== Glt8d1 Glycosyltransferase 8 domain-containing protein 1 in Rattus norvegicus ==

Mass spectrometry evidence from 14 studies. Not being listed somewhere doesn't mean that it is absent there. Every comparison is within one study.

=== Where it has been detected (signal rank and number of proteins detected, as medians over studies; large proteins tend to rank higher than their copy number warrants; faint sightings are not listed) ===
* spermatocytes [#990 of 4300 (1 study)]
* Sertoli cells [#1500 of 4400 (1 study)]
* R28 cells [#1800 of 4200 (1 study)]
* spermatids [#2100 of 4200 (1 study)]
* INS-1E cells [#3500 of 10000 (1 study)]
* INS-1 832/13 cells [#2100 of 3200 (1 study)]
* prostate [#2300 of 3900 (1 study)]
* astrocytes [#2600 of 3700 (1 study)]
* neurointermediate lobe of pituitary [#3700 of 7400 (2 studies, 2900 to 4400)]
* bone marrow mesenchymal stromal cells [#4000 of 7300 (1 study)]
* cultured neuronal cells [#3800 of 6300 (1 study)]
* glomerulus [#4000 of 6200 (1 study)]
* heart primordium [#4900 of 7200 (1 study)]
* primitive heart tube [#4900 of 7100 (1 study)]

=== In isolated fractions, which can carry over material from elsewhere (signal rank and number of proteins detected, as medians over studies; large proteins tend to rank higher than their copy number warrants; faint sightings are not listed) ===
* INS-1E cells, membranes [#1600 of 9300 (1 study)]
* L6 myoblasts, membranes [#1600 of 6200 (1 study)]

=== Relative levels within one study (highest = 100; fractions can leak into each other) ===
* fractions of INS-1E cells: membranes 100, whole 36, nucleus 34, cytoplasm 2

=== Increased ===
* Tbx18 transduction vs GFP transduction — neonatal rat ventricular myocytes in culture — 1.4-fold (n=5)

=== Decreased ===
* 3 days of differentiation vs undifferentiated myoblasts — membrane-enriched fraction of rat L6 myoblast cell line differentiated into myotubes — 1.8-fold (n=3)
* 7-day myotubes vs undifferentiated myoblasts — membrane-enriched fraction of rat L6 myoblast cell line differentiated into myotubes — 1.9-fold (n=3)

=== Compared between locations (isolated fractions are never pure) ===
* cytoplasm vs total lysate — Rattus norvegicus INS-1E cells — 30-fold lower (n=3)
* membrane fraction vs total lysate — Rattus norvegicus INS-1E cells — 2.3-fold higher (n=3)